**Protein aggregates isolated from Escherichia coli K-12 lacking ClpB, with wild-type isoleucyl-tRNA synthetase and no added amino acid [1-339 of 2373]**

ClpB is a disaggregase that, together with the DnaK chaperone system, resolubilises aggregated proteins in bacteria. Insoluble protein aggregates were isolated from an E. coli strain lacking ClpB but carrying a normal, editing-proficient isoleucyl-tRNA synthetase, grown without added valine or norvaline. This sample shows what aggregates in the absence of induced mistranslation.

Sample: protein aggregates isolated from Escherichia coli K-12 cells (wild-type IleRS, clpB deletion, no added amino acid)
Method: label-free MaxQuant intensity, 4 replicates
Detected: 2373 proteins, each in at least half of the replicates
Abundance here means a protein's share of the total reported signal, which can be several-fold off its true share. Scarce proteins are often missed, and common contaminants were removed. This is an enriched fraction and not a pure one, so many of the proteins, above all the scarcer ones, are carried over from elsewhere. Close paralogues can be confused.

ppc	120000 ppm
adhE	80000 ppm
icd	31000 ppm
thrA	21000 ppm
tufB/tufA	17000 ppm, usual location: cytoplasm and cell inner membrane
glgA	16000 ppm
glgB	15000 ppm
ompA	11000 ppm, usual location: cell outer membrane
metE	11000 ppm
degP	6400 ppm, usual location: cell inner membrane
entC	6200 ppm
codB	5900 ppm, usual location: cell inner membrane
rplA	5100 ppm
ftsZ	5100 ppm, usual location: cytoplasm
rplB	4900 ppm
rplL	4800 ppm
gapA	4700 ppm, usual location: cytoplasm
secD	4600 ppm, usual location: cell inner membrane
rho	4500 ppm
mreB	4300 ppm, usual location: cytoplasm
rplD	4100 ppm
rplI	3900 ppm
rpsD	3700 ppm
fabZ	3600 ppm, usual location: cytoplasm
pyrB	3600 ppm
rpsA	3500 ppm, usual location: cytoplasm
lpp	3500 ppm, usual location: cell outer membrane and secreted
rraA	3400 ppm, usual location: cytoplasm
glyS	3400 ppm, usual location: cytoplasm
atpE	3300 ppm, usual location: cell inner membrane
pncB	3300 ppm
ompR	3200 ppm, usual location: cytoplasm
groEL	3100 ppm, usual location: cytoplasm
copA	3000 ppm, usual location: cell inner membrane and cytoplasm
purA	2900 ppm, usual location: cytoplasm
hldD	2800 ppm
aroP	2800 ppm, usual location: cell inner membrane
glyQ	2800 ppm, usual location: cytoplasm
carB	2800 ppm
rplC	2700 ppm
rplF	2700 ppm
trpE	2700 ppm
aceA	2600 ppm
oppA	2600 ppm, usual location: periplasm
ilvI	2600 ppm
dppA	2500 ppm, usual location: periplasm
hemL	2400 ppm, usual location: cytoplasm
rpoB	2400 ppm
metQ	2400 ppm, usual location: cell membrane
prs	2400 ppm, usual location: cytoplasm
cyaA	2400 ppm, usual location: cytoplasm
rpsK	2300 ppm
rpsG	2300 ppm
glyA	2300 ppm, usual location: cytoplasm
glnG	2200 ppm, usual location: cytoplasm
rplS	2200 ppm
tsf	2200 ppm, usual location: cytoplasm
cycA	2200 ppm, usual location: cell inner membrane
ompT	2200 ppm, usual location: cell outer membrane
kbp	2100 ppm, usual location: cytoplasm
feoB	2100 ppm, usual location: cell inner membrane
pntB	2100 ppm, usual location: cell inner membrane
relA	2100 ppm
yidC	2100 ppm, usual location: cell inner membrane
gatY	2100 ppm
ompC	2100 ppm, usual location: cell outer membrane
pflB	2100 ppm, usual location: cytoplasm
gatZ	2000 ppm
tolQ	2000 ppm, usual location: cell inner membrane
rpmC	2000 ppm
atpD	2000 ppm, usual location: cell inner membrane
rplM	2000 ppm
eno	2000 ppm, usual location: cytoplasm and cytoskeleton
tyrA	2000 ppm, usual location: cytoplasm
tig	1900 ppm, usual location: cytoplasm
rpmG	1900 ppm
skp	1900 ppm, usual location: periplasm
seqA	1900 ppm, usual location: cytoplasm
yncE	1900 ppm
mukB	1800 ppm, usual location: cytoplasm and nucleoid
rpsB	1800 ppm
trpGD	1800 ppm
rplO	1800 ppm
ptsP	1800 ppm, usual location: cytoplasm
pgk	1800 ppm, usual location: cytoplasm
entB	1800 ppm, usual location: cytoplasm
rapA	1800 ppm
dnaK	1800 ppm, usual location: cytoplasm and cell inner membrane
mdoH	1700 ppm, usual location: cell inner membrane
gdhA	1700 ppm
rplR	1700 ppm
metK	1700 ppm, usual location: cytoplasm
dps	1700 ppm, usual location: cytoplasm and nucleoid
hns	1700 ppm, usual location: cytoplasm and nucleoid
aceB	1700 ppm, usual location: cytoplasm
recA	1700 ppm, usual location: cytoplasm
thrC	1700 ppm
livJ	1700 ppm, usual location: periplasm
acnB	1600 ppm
serA	1600 ppm
helD	1600 ppm
aceE	1600 ppm
rcsB	1600 ppm
rplU	1600 ppm
ettA	1600 ppm, usual location: cytoplasm
adeP	1600 ppm, usual location: cell inner membrane
rplQ	1600 ppm
ftsH	1600 ppm, usual location: cell inner membrane
gltB	1600 ppm
ptsG	1600 ppm, usual location: cell inner membrane
arcB	1500 ppm, usual location: cell inner membrane
rpoC	1500 ppm
rplJ	1500 ppm
rplK	1500 ppm
nupC	1500 ppm, usual location: cell inner membrane
gyrB	1500 ppm, usual location: cytoplasm
cpxA	1500 ppm, usual location: cell inner membrane
aceF	1500 ppm
cusC	1500 ppm, usual location: cell outer membrane
pstB	1500 ppm, usual location: cell inner membrane
dnaA	1500 ppm, usual location: cytoplasm and nucleoid
yadG	1500 ppm
yeaG	1500 ppm, usual location: cytoplasm
minD	1400 ppm, usual location: cell inner membrane
clpX	1400 ppm
purC	1400 ppm
rpsI	1400 ppm
crl	1400 ppm, usual location: cytoplasm
gsiA	1400 ppm, usual location: cell inner membrane
argG	1400 ppm, usual location: cytoplasm
glnD	1400 ppm
malT	1400 ppm
lysP	1400 ppm, usual location: cell inner membrane
tolC	1400 ppm, usual location: cell outer membrane
oppF	1400 ppm, usual location: cell inner membrane
lptD	1400 ppm, usual location: cell outer membrane
hldE	1400 ppm
osmY	1400 ppm, usual location: periplasm
pyrI	1300 ppm
pntA	1300 ppm, usual location: cell inner membrane
argP	1300 ppm
sucC	1300 ppm
ompF	1300 ppm, usual location: cell outer membrane
cysK	1300 ppm
wecE	1300 ppm
zntA	1300 ppm, usual location: cell inner membrane
pykF	1300 ppm
tmaR	1300 ppm, usual location: cytoplasm
lolD	1300 ppm, usual location: cell inner membrane
poxB	1300 ppm, usual location: cell inner membrane
degQ	1300 ppm, usual location: periplasm
pal	1300 ppm, usual location: cell outer membrane
lrp	1300 ppm
sodA	1300 ppm
atpA	1300 ppm, usual location: cell inner membrane
purM	1300 ppm, usual location: cytoplasm
tcyJ	1300 ppm, usual location: periplasm
cirA	1300 ppm, usual location: cell outer membrane
ahpC	1200 ppm, usual location: cytoplasm
yciW	1200 ppm
glnA	1200 ppm, usual location: cytoplasm
murA	1200 ppm, usual location: cytoplasm
ihfB	1200 ppm, usual location: cytoplasm
zapE	1200 ppm, usual location: cytoplasm
rpsE	1200 ppm
mscK	1200 ppm, usual location: cell inner membrane
zwf	1200 ppm
cysD	1200 ppm
rplE	1200 ppm
trpB	1200 ppm
hslU	1200 ppm, usual location: cytoplasm
galF	1200 ppm
ptsI	1200 ppm, usual location: cytoplasm
trpC	1200 ppm
rpsF	1200 ppm
aspC	1200 ppm, usual location: cytoplasm
rpsC	1200 ppm
fusA	1100 ppm, usual location: cytoplasm
fes	1100 ppm, usual location: cytoplasm
bamA	1100 ppm, usual location: cell outer membrane
ppx	1100 ppm, usual location: cell membrane
mtlA	1100 ppm, usual location: cell inner membrane
asnB	1100 ppm
aroG	1100 ppm
ygiF	1100 ppm
rplP	1100 ppm
lptF	1100 ppm, usual location: cell inner membrane
metN	1100 ppm, usual location: cell inner membrane
fabI	1100 ppm
clpA	1100 ppm
rpoA	1100 ppm
infB	1100 ppm, usual location: cytoplasm
ydgH	1100 ppm
wbbI	1000 ppm, usual location: cytoplasm
nagD	1000 ppm
dppD	1000 ppm, usual location: cell inner membrane
cysA	1000 ppm, usual location: cell inner membrane
hisG	1000 ppm, usual location: cytoplasm
mgtA	1000 ppm, usual location: cell inner membrane
sucB	1000 ppm
rpsL	1000 ppm
cspA	1000 ppm, usual location: cytoplasm
rseP	1000 ppm, usual location: cell inner membrane
rbbA	1000 ppm, usual location: cell inner membrane
glnE	990 ppm
rpsU	980 ppm
fabY	980 ppm
katE	980 ppm, usual location: cytoplasm
pgi	970 ppm, usual location: cytoplasm
cydC	970 ppm, usual location: cell inner membrane
rplT	960 ppm
metH	960 ppm
sdhA	950 ppm, usual location: cell inner membrane
rpmH	950 ppm
plsB	940 ppm, usual location: cell inner membrane
bcsG	940 ppm, usual location: cell inner membrane
atpF	930 ppm, usual location: cell inner membrane
metF	930 ppm
ihfA	930 ppm, usual location: cytoplasm and nucleoid
dnaJ	930 ppm, usual location: cytoplasm
ridA	920 ppm, usual location: cytoplasm
fepA	910 ppm, usual location: cell outer membrane
ppa	910 ppm, usual location: cytoplasm
plaP	910 ppm, usual location: cell inner membrane
oppB	900 ppm, usual location: cell inner membrane
mdh	900 ppm
frr	900 ppm, usual location: cytoplasm
rpsM	900 ppm
secY	890 ppm, usual location: cell inner membrane
tsaD	890 ppm, usual location: cytoplasm
ubiB	880 ppm, usual location: cell inner membrane
cusS	870 ppm, usual location: cell inner membrane
pitA	870 ppm, usual location: cell inner membrane
ravA	850 ppm, usual location: cytoplasm and cell inner membrane
sstT	850 ppm, usual location: cell inner membrane
gadB	830 ppm, usual location: cytoplasm and membrane
manX	830 ppm, usual location: cytoplasm and cell inner membrane
proB	830 ppm, usual location: cytoplasm
fruA	830 ppm, usual location: cell inner membrane
fiu	830 ppm, usual location: cell outer membrane
alaS	830 ppm, usual location: cytoplasm
lysC	820 ppm
guaB	820 ppm
leuC	820 ppm
bioD1	810 ppm, usual location: cytoplasm
sucA	780 ppm
serC	780 ppm, usual location: cytoplasm
yegD	780 ppm
pheA	770 ppm, usual location: cytoplasm
metL	770 ppm
yigA	770 ppm
nrdA	770 ppm
purB	770 ppm
typA	760 ppm
pdeK	760 ppm, usual location: cell membrane
glgP	760 ppm
der	760 ppm
cpxR	760 ppm, usual location: cytoplasm
nhaB	760 ppm, usual location: cell inner membrane
ftsN	760 ppm, usual location: cell inner membrane
rpsS	750 ppm
phrB	740 ppm
cysC	740 ppm
ycaO	740 ppm
mscM	740 ppm, usual location: cell inner membrane
yhjE	730 ppm, usual location: cell inner membrane
cydA	730 ppm, usual location: cell inner membrane
rsmI	730 ppm, usual location: cytoplasm
atpG	720 ppm, usual location: cell inner membrane
tyrS	720 ppm, usual location: cytoplasm
asd	720 ppm
fhuA	700 ppm, usual location: cell outer membrane
oppD	700 ppm, usual location: cell inner membrane
dgcM	690 ppm
rpmD	690 ppm
argB	690 ppm, usual location: cytoplasm
rpmB	690 ppm
asnA	680 ppm, usual location: cytoplasm
gnd	680 ppm
cysN	680 ppm
cysP	680 ppm, usual location: periplasm
slp	680 ppm, usual location: cell outer membrane
sucD	670 ppm
ompX	670 ppm, usual location: cell outer membrane
ubiE	670 ppm, usual location: cytoplasm
slyB	660 ppm, usual location: cell outer membrane
stpA	660 ppm, usual location: cytoplasm and nucleoid
mrp	660 ppm
mdoG	650 ppm, usual location: periplasm
hflC	650 ppm, usual location: cell inner membrane
tolB	650 ppm, usual location: periplasm
nusG	650 ppm
mntH	640 ppm, usual location: cell inner membrane
ilvC	640 ppm, usual location: cytoplasm
rcsD	630 ppm, usual location: cell inner membrane
infC	620 ppm, usual location: cytoplasm
yehX	620 ppm
trpA	620 ppm
wrbA	610 ppm
acrA	610 ppm, usual location: cell inner membrane
rpsH	610 ppm
osmE	600 ppm, usual location: cell inner membrane
proS	600 ppm, usual location: cytoplasm
gntR	600 ppm
argS	600 ppm, usual location: cytoplasm
oppC	590 ppm, usual location: cell inner membrane
corA	590 ppm, usual location: cell inner membrane
grcA	590 ppm
hflK	590 ppm, usual location: cell inner membrane
pyrC	580 ppm
yccS	580 ppm, usual location: cell inner membrane
msrP	580 ppm, usual location: periplasm
lolC	580 ppm, usual location: cell inner membrane
ybdG	570 ppm, usual location: cell inner membrane
yedI	570 ppm, usual location: cell inner membrane
cydB	570 ppm, usual location: cell inner membrane
modF	570 ppm, usual location: cell inner membrane
sohB	570 ppm, usual location: cell inner membrane
asnS	560 ppm, usual location: cytoplasm
sra	560 ppm, usual location: cytoplasm
recJ	560 ppm
purL	550 ppm, usual location: cytoplasm
yfdI	550 ppm, usual location: cell membrane
glnQ	550 ppm, usual location: cell inner membrane
luxS	550 ppm
efp	550 ppm, usual location: cytoplasm
cusR	550 ppm, usual location: cytoplasm
pdeN	550 ppm, usual location: cell inner membrane
patZ	550 ppm
fbaA	540 ppm
putA	540 ppm
malP	540 ppm
katG	540 ppm
glf	540 ppm
hisS	530 ppm, usual location: cytoplasm
cfa	530 ppm, usual location: cytoplasm
arcA	530 ppm, usual location: cytoplasm
sppA	530 ppm, usual location: cell inner membrane
adk	530 ppm, usual location: cytoplasm

Large cytoplasmic enzymes such as phosphoenolpyruvate carboxylase, the bifunctional AdhE and isocitrate dehydrogenase lead the list. The fraction also contains outer membrane proteins (OmpA, Lpp), inner membrane proteins such as SecD and CodB, and many ribosomal proteins, so this insoluble preparation carries membranes and ribosomes along with misfolded proteins. Values are each protein's share of the summed intensity of the aggregate fraction, not absolute amounts.